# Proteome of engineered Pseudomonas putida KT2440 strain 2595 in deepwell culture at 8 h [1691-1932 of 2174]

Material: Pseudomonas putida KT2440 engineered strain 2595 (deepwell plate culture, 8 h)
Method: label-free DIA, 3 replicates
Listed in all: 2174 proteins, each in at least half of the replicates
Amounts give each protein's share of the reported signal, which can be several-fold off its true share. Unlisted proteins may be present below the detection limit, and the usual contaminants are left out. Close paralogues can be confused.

Transcriptional regulator, TetR family (PP_5006) [Q88D22] [26 ppm]
Uncharacterized protein (PP_1959) [Q88LH3] [26 ppm]
Osmoprotectant NAGGN system M42 family peptidase (PP_1748) [Q88M27] [26 ppm]
Transcriptional regulator, LysR family (PP_3669) [Q88GP9] [26 ppm]
Glyoxalase family protein (PP_3509) [Q88H56] [26 ppm]
2-amino-4-hydroxy-6-hydroxymethyldihydropteridine pyrophosphokinase (folK-2) [Q88DX0] [26 ppm]
Aminotransferase, class III (PP_3361) [Q88HJ5] [26 ppm]
Class I SAM-dependent methyltransferase (PP_2314) [Q88KH6] [26 ppm]
Sensory box histidine kinase/response regulator (PP_2354) [Q88KD6] [26 ppm]
Uncharacterized protein (PP_1717) [Q88M57] [26 ppm]
Lipoprotein, putative (PP_4961) [Q88D66] [25 ppm]
Uncharacterized protein (PP_4109) [Q88FI6] [25 ppm]
Holliday junction branch migration complex subunit RuvA (ruvA) [Q88NJ1] [25 ppm]
Sensor histidine kinase/response regulator (PP_4363) [Q88EU0] [25 ppm]
Transcriptional regulator, LysR family (PP_4668) [Q88E00] [25 ppm]
Iron-sulfur cluster insertion protein ErpA (erpA) [Q88QQ5] [25 ppm]
Amino acid ABC transporter, permease protein (PP_5023) [Q88D06] [25 ppm]
CreA protein (creA) [Q88Q06] [25 ppm]
Pyridoxal phosphate homeostasis protein (PP_5094) [Q88CT6] [25 ppm]
Heptosyltransferase I (waaC) [Q88QZ2] [25 ppm]
Biotin biosynthesis protein BioH (bioH) [Q88QX0] [24 ppm]
ATP-binding protein (PP_4114) [Q88FI2] [24 ppm]
DNA primase (dnaG) [P0A118] [24 ppm]
LexA repressor 1 (lexA1) [P0A153] [24 ppm]
Polyamine ABC transporter, ATP-binding protein (PP_1484) [Q88MT4] [24 ppm]
Translation initiation factor SUI1 (PP_0566) [Q88QC8] [24 ppm]
Quorum-sensing-regulated virulence factor (PP_1633) [Q88ME0] [24 ppm]
Lipase (PP_4168) [Q88FD0] [24 ppm]
Transporter, sodium/sulfate symporter family (PP_3931) [Q88FZ5] [24 ppm]
Nuclear transport factor 2 family protein (PP_2950) [Q88IP9] [24 ppm]
Arsenical resistance protein ArsH, putative (PP_1927) [Q88LK4] [23 ppm]
Outer-membrane lipoprotein LolB (lolB) [Q88PX4] [23 ppm]
HtrA-like protease AlgW (algW) [Q88NB1] [23 ppm]
DUF2868 domain-containing protein (PP_5133) [Q88CP7] [23 ppm]
Peptidase, M23/M37 family (PP_1026) [Q88P27] [23 ppm]
Transcriptional regulator MraZ (mraZ) [Q88N85] [23 ppm]
Transcriptional regulator, LysR family (PP_2436) [Q88K55] [23 ppm]
Sulfurtransferase complex subunit TusB (PP_3995) [Q88FT7] [23 ppm]
UDP-glucose-4-epimerase (galE) [Q88I72] [23 ppm]
DUF2867 domain-containing protein (PP_4887) [Q88DE0] [23 ppm]
Erythronate-4-phosphate dehydrogenase (pdxB) [Q88L20] [23 ppm]
Lipoprotein, putative (PP_0576) [Q88QB8] [23 ppm]
Deoxynucleotide monophosphate kinase, putative (PP_1964) [Q88LG8] [23 ppm]
Ribose operon repressor (rbsR) [Q88K35] [23 ppm]
tRNA pseudouridine synthase D (truD) [Q88MF2] [23 ppm]
MarR family transcriptional regulator (PP_2296) [Q88KJ4] [22 ppm]
Glutaredoxin (PP_5054) [Q88CX6] [22 ppm]
D-lactate dehydrogenase, putative (PP_4737) [Q88DT2] [22 ppm]
Exodeoxyribonuclease 7 large subunit (xseA) [Q88P26] [22 ppm]
DUF2797 domain-containing protein (PP_2016) [Q88LB9] [22 ppm]
gamma-glutamyl-gamma-aminobutyrate hydrolase (PP_3598) [Q88GW9] [22 ppm]
ISPpu15, transposase Orf2 (PP_0637) [Q877Q0] [22 ppm]
Ribosomal RNA large subunit methyltransferase J (rlmJ) [Q88D82] [22 ppm]
N-methylproline demethylase, putative (PP_4753) [Q88DS0] [22 ppm]
Metallo-beta-lactamase family protein (PP_0772) [Q88PS6] [22 ppm]
Copper resistance protein A (copA) [Q88C03] [22 ppm]
DUF4917 domain-containing protein (PP_1406) [Q88N10] [22 ppm]
Transcriptional regulator, AraC family (PP_1395) [Q88N21] [22 ppm]
L-alpha-hydroxyglutaric acid gamma-lactonase (PP_2021) [Q88LB4] [22 ppm]
High frequency lysogenization protein HflD homolog (hflD) [Q88FR8] [21 ppm]
23S rRNA (uracil(1939)-C(5))-methyltransferase RlmD (rlmD) [Q88MB9] [21 ppm]
Hydrolase, haloacid dehalogenase-like family (PP_4761) [Q88DR2] [21 ppm]
Flagellar protein FliT (PP_4374) [Q88ES9] [21 ppm]
Lipase, GDSL family (PP_2318) [Q88KH2] [21 ppm]
Translocation and assembly module TamB C-terminal domain-containing protein (PP_2893) [Q88IV6] [21 ppm]
UPF0337 protein PP_2059 (PP_2059) [Q88L76] [21 ppm]
Sensor histidine kinase/response regulator (PP_4824) [Q88DK1] [21 ppm]
C4-type zinc finger protein, DksA/TraR family (PP_2220) [Q88KS0] [21 ppm]
Excisionase domain protein (PP_4151) [Q88FE6] [21 ppm]
Endoribonuclease, putative (PP_2247) [Q88KP3] [21 ppm]
5-hydroxyisourate hydrolase (PP_4285) [Q88F14] [20 ppm]
Xenobiotic reductase A (xenA) [Q88NF7] [20 ppm]
Oxidoreductase, aldo/keto reductase family (PP_3671) [Q88GP7] [20 ppm]
Copper resistance protein D domain-containing protein (PP_1124) [Q88NT0] [20 ppm]
CheW domain protein (PP_1491) [Q88MS7] [20 ppm]
Phosphohistidine phosphatase SixA (sixA) [Q88FD1] [20 ppm]
tRNA-dihydrouridine(20/20a) synthase (dusA) [Q88KX0] [20 ppm]
Transcriptional regulator, PemK family (PP_0771) [Q88PS7] [20 ppm]
Cysteine dioxygenase (PP_3216) [Q88HY7] [20 ppm]
ISPpu14, transposase Orf3 (PP_4443) [Q877J6] [20 ppm]
Type I restriction-modification system, S subunit (hsdS) [Q88DS7] [20 ppm]
C4-dicarboxylate transport protein (dctA) [Q88NL9] [20 ppm]
Endolytic murein transglycosylase (PP_1918) [Q88LL2] [20 ppm]
Phosphate-binding protein PstS (PP_2656) [Q88JJ3] [20 ppm]
DNA-binding protein (PP_0097) [Q88RN2] [20 ppm]
HDOD domain-containing protein (PP_4906) [Q88DC1] [20 ppm]
Flagellar protein FliL (fliL) [Q88EU4] [20 ppm]
RecBCD enzyme subunit RecB (recB) [Q88DZ5] [20 ppm]
Uncharacterized protein (PP_1135) [Q88NS0] [20 ppm]
DNA repair protein RecN (recN) [Q88DU0] [19 ppm]
Histidine kinase (PP_2944) [Q88IQ5] [19 ppm]
DSBA-like thioredoxin domain-containing protein (PP_1759) [Q88M16] [19 ppm]
Dicarboxylate MFS transporter (PP_1400) [Q88N16] [19 ppm]
HTH tetR-type domain-containing protein (PP_1941) [Q88LJ1] [19 ppm]
Lipoprotein (PP_5319) [Q88C64] [19 ppm]
RidA family protein (PP_4435) [Q88EL9] [19 ppm]
Phenylacetic acid degradation transcriptional repressor (phaN) [Q88HR7] [19 ppm]
Cyclic pyranopterin monophosphate synthase (moaC) [Q88NC0] [19 ppm]
L-serine dehydratase, iron-sulfur-dependent, single chain form (sda-2) [Q88P66] [19 ppm]
Glycine cleavage system H protein 1 (gcvH1) [Q88P64] [19 ppm]
Threonine dehydratase family protein (PP_3191) [Q88I11] [19 ppm]
Transcriptional regulator, LysR family (PP_3227) [Q88HX6] [19 ppm]
Chorismate mutase family protein (PP_2170) [Q88KW9] [19 ppm]
CBS domain protein (PP_1459) [Q88MV9] [19 ppm]
DUF306 domain-containing protein (PP_1647) [Q88MC6] [19 ppm]
Serine aminopeptidase S33 domain-containing protein (PP_1310) [Q88NA2] [19 ppm]
Transcriptional regulatory protein TctD (tctD) [Q88MZ8] [19 ppm]
Response regulator/sensor histidine kinase (PP_3758) [Q88GG6] [18 ppm]
Uncharacterized 21.2 kDa protein in hutC 3'region (PP_5034) [Q88CZ5] [18 ppm]
2-ketogluconate transporter, putative (PP_3377) [Q88HI0] [18 ppm]
DUF2897 family protein (PP_1814) [Q88LW3] [18 ppm]
Sodium-solute symporter/sensory box histidine kinase/response regulator, putative (PP_1695) [Q88M79] [18 ppm]
Sensory box protein, putative (PP_2739) [Q88JB0] [18 ppm]
DUF1285 domain-containing protein (PP_1971) [Q88LG2] [18 ppm]
Potassium efflux system protein KefA, putative (PP_5067) [Q88CW3] [18 ppm]
PqqA peptide cyclase (pqqE) [Q88QV8] [18 ppm]
Acetyltransferase, GNAT family (PP_1749) [Q88M26] [18 ppm]
Transcriptional regulator NfxB (nfxB) [Q88J29] [18 ppm]
DNA-binding response regulator UhpA (uhpA) [Q88QS8] [17 ppm]
4-hydroxythreonine-4-phosphate dehydrogenase (pdxA) [Q88QT5] [17 ppm]
Response regulator (PP_2165) [Q88KX4] [17 ppm]
RND efflux transporter (PP_5173) [Q88CK7] [17 ppm]
Polysaccharide biosynthesis protein (wbpM) [Q88LX2] [17 ppm]
Glycerol-3-phosphate dehydrogenase (glpD) [Q88NY0] [17 ppm]
Glycoside hydrolase (PP_4041) [Q88FP8] [17 ppm]
TenA family transcriptional regulator (PP_1762) [Q88M13] [17 ppm]
DNA polymerase III subunit chi (PP_0978) [Q88P75] [17 ppm]
Acyl-CoA thioesterase (PP_1218) [Q88NI9] [17 ppm]
Uncharacterized protein (PP_1849) [Q88LS9] [17 ppm]
Hydrolase, haloacid dehalogenase-like family (PP_0259) [Q88R75] [17 ppm]
Alkyl hydroperoxide reductase AhpD (PP_2959) [Q88IP0] [17 ppm]
Oxidoreductase, putative (PP_3249) [Q88HV4] [17 ppm]
Histidine kinase (PP_0132) [Q88RJ7] [17 ppm]
Biopolymer transport protein TolA (tolA) [Q88NI6] [17 ppm]
Branched-chain amino acid ABC transporter, ATP-binding protein (PP_4863) [Q88DG2] [17 ppm]
Toluene-tolerance protein (ttg2E) [Q88P90] [17 ppm]
Chromosome partition protein Smc (smc) [Q88F23] [17 ppm]
Flavin-containing monamine oxidase family protein (PP_4983) [Q88D45] [17 ppm]
Cytochrome b561 (PP_2010) [Q88LC5] [17 ppm]
tRNA (cytidine(34)-2'-O)-methyltransferase (trmL) [Q88CX8] [17 ppm]
Probable exported copper efflux protein (PP_5388) [Q88BZ5] [17 ppm]
Cysteine ABC transporter, permease protein, putative (PP_0226) [Q88RA7] [16 ppm]
Type VI secretion system baseplate subunit TssF (PP_3097) [Q88IA2] [16 ppm]
Flagellar motor switch protein FliG (fliG) [Q88ET5] [16 ppm]
NRDE family protein (PP_5144) [Q88CN6] [16 ppm]
Ubiquinol oxidase subunit II, cyanide insensitive (cioB) [Q88E18] [16 ppm]
Transcriptional regulator, LysR family (PP_4460) [Q88EK2] [16 ppm]
Thiol:disulfide interchange protein DsbG (dsbG) [Q88F62] [16 ppm]
Thioesterase domain-containing protein (PP_0244) [Q88R89] [16 ppm]
Integral membrane protein (PP_2526) [Q88JX1] [16 ppm]
Arabinose 5-phosphate isomerase (PP_1806) [Q88LX1] [16 ppm]
Membrane protein, putative (PP_0707) [Q88PZ1] [16 ppm]
HTH-type transcriptional repressor NicR (nicR) [Q88FY0] [16 ppm]
Organosulfonate utilization protein SsuF (ssuF) [Q88R92] [16 ppm]
GNAT family N-acetyltransferase (PP_4942) [Q88D85] [16 ppm]
Endonuclease III (nth) [Q88NW2] [16 ppm]
Sensor histidine kinase/response regulator (PP_3651) [Q88GR7] [16 ppm]
DNA gyrase inhibitor YacG (yacG) [Q88Q66] [16 ppm]
Response regulator (PP_3484) [Q88H77] [16 ppm]
Cob(I)alamin adenosyltransferase (cobO) [Q88MA2] [15 ppm]
RND transporter, membrane fusion protein (PP_3585) [Q88GY1] [15 ppm]
D-amino acid dehydrogenase 2 (dadA2) [Q88CB1] [15 ppm]
Signal transduction protein (PP_3631) [Q88GT6] [15 ppm]
Uncharacterized protein (PP_3704) [Q88GL7] [15 ppm]
Probable nicotinate-nucleotide adenylyltransferase (nadD) [Q88DL5] [15 ppm]
Uncharacterized protein (PP_3130) [Q88I71] [15 ppm]
Type IV pili sensor histidine kinase/response regulator, PilL/ChpA fusion protein (PP_4988) [Q88D40] [15 ppm]
Enoyl-CoA hydratase, putative (PP_4066) [Q88FM3] [15 ppm]
Pterin-4-alpha-carbinolamine dehydratase (phhB) [Q88EH2] [15 ppm]
Magnesium chelatase, subunit ChII (PP_3506) [Q88H59] [15 ppm]
Uncharacterized protein (PP_3441) [Q88HB9] [15 ppm]
Aminotransferase, class III (PP_4421) [Q88EN3] [15 ppm]
IPP isomerase type 1 family protein (PP_0565) [Q88QC9] [15 ppm]
YbhB/YbcL family Raf kinase inhibitor-like protein (PP_3081) [Q88IB8] [14 ppm]
2-oxoadipate dioxygenase/decarboxylase (hglS) [Q88CC1] [14 ppm]
Phosphonoacetaldehyde hydrolase (phnX) [Q88KT1] [14 ppm]
Uncharacterized protein (PP_2277) [Q88KL3] [14 ppm]
Helicase, SNF2/RAD54 family (PP_2146) [Q88KZ3] [14 ppm]
Glycerol-3-phosphate acyltransferase (plsB) [Q88MQ0] [14 ppm]
DUF4892 domain-containing protein (PP_4163) [Q88FD5] [14 ppm]
Glyoxalase family protein (PP_2573) [Q88JS5] [14 ppm]
dTDP-4-dehydrorhamnose 3,5-epimerase family protein (PP_0265) [Q88R69] [14 ppm]
Agmatinase (speB) [Q88KU3] [14 ppm]
Ribokinase (rbsK) [Q88K34] [14 ppm]
Methyl-accepting chemotaxis transducer/sensory box protein (PP_3414) [Q88HE6] [14 ppm]
UPF0225 protein PP_1119 (PP_1119) [Q88NT5] [14 ppm]
Flagellum-specific ATP synthase FliI (fliI) [Q88ET7] [14 ppm]
ATPase, putative (PP_2032) [Q88LA3] [14 ppm]
Negative regulator of flagellin synthesis FlgM (flgM) [Q88EQ8] [14 ppm]
Sorbitol dehydrogenase (PP_1660) [Q88MB4] [14 ppm]
2-C-methyl-D-erythritol 4-phosphate cytidylyltransferase (ispD) [Q88MF7] [14 ppm]
Uncharacterized protein (PP_3105) [Q88I94] [14 ppm]
GST N-terminal domain-containing protein (PP_1822) [Q88LV5] [14 ppm]
4-diphosphocytidyl-2-C-methyl-D-erythritol kinase (ispE) [Q88PX5] [14 ppm]
Transcriptional regulator VanR, putative (PP_3738) [Q88GI4] [14 ppm]
Transcriptional regulator, AraC family (PP_4602) [Q88E65] [14 ppm]
tRNA U34 carboxymethyltransferase (cmoB) [Q88MX8] [13 ppm]
Long-chain-fatty-acid--CoA ligase (fadD2) [Q88EB6] [13 ppm]
CheW domain protein (PP_1489) [Q88MS9] [13 ppm]
Sigma factor algU negative regulatory protein MucA (mucA) [Q88MZ0] [13 ppm]
Transcriptional regulator, Fur family (PP_0119) [Q88RL0] [13 ppm]
Fumarate hydratase class II (fumC-1) [Q88PA6] [13 ppm]
Transcriptional regulator, LysR family (PP_4601) [Q88E66] [13 ppm]
Peptide ABC transporter, ATP-binding protein (PP_4150) [Q88FE7] [13 ppm]
Heat shock protein 15 (hslR) [Q88R83] [13 ppm]
Ribonuclease HI (rnhA) [Q88FF5] [13 ppm]
Transcriptional regulator, Cro/CI family (PP_3896) [Q88G30] [13 ppm]
Acetyltransferase, GNAT family (PP_0830) [Q88PM0] [13 ppm]
Protein-tyrosine-phosphatase (PP_1903) [Q88LM6] [13 ppm]
Flagellar hook protein FlgE (flgE) [Q88ER5] [13 ppm]
Transcriptional regulator, Cro/CI family (PP_1198) [Q88NK9] [13 ppm]
Chemotaxis protein CheV (chev-1) [Q88PP6] [13 ppm]
Tellurite resistance TerB family protein (PP_1487) [Q88MT1] [13 ppm]
Recombination protein RecR (recR) [Q88F32] [13 ppm]
Transcriptional regulator, AraC family (PP_4482) [Q88EI1] [13 ppm]
Membrane protein FxsA (PP_1359) [Q88N57] [13 ppm]
Histidine kinase (PP_0030) [Q88RU9] [13 ppm]
ABC transporter, permease protein, putative (PP_0142) [Q88RI7] [13 ppm]
Methyltransferase, putative (PP_0578) [Q88QB6] [13 ppm]
RND efflux transporter, outer membrane protein (PP_3582) [Q88GY3] [13 ppm]
Metalloprotease, insulinase family (PP_0144) [Q88RI5] [12 ppm]
DNA polymerase III, delta subunit (holA) [Q88DM9] [12 ppm]
DNA polymerase III, chi subunit (holC) [Q88P74] [12 ppm]
Sigma-54 dependent transcriptional regulator (PP_0807) [Q88PP1] [12 ppm]
Transcriptional repressor NrdR (nrdR) [Q88QI0] [12 ppm]
Transcriptional regulator, ArsR family (PP_1253) [Q88NF8] [12 ppm]
tRNA (guanine-N(1)-)-methyltransferase (trmD) [Q88MV4] [12 ppm]
CENP-V/GFA domain-containing protein (PP_4314) [Q88EY6] [12 ppm]
Probable malate dehydrogenase (mdh) [Q88Q44] [12 ppm]
Transcriptional regulator BkdR (bkdR) [Q88EQ3] [12 ppm]
Alginate biosynthesis transcriptional activator (algZ) [Q88EJ2] [12 ppm]
Patatin-like phospholipase family protein (PP_2344) [Q88KE6] [12 ppm]
Uncharacterized protein YhjG (PP_4857) [Q88DG8] [12 ppm]
DUF2288 domain-containing protein (PP_1142) [Q88NR3] [12 ppm]
Hydrolase, alpha/beta fold family (PP_4540) [Q88EC6] [12 ppm]
Allophanate hydrolase subunit (PP_4576) [Q88E90] [12 ppm]
Response regulator (PP_3762) [Q88GG2] [12 ppm]
2-dehydropantoate 2-reductase (PP_2325) [Q88KG5] [12 ppm]
Sensor histidine kinase/response regulator (PP_2945) [Q88IQ4] [12 ppm]
Helix-turn-helix domain-containing protein (PP_4957) [Q88D70] [12 ppm]
Transcriptional regulator, LysR family (PP_2952) [Q88IP7] [12 ppm]
non-specific serine/threonine protein kinase (PP_3834) [Q88G91] [11 ppm]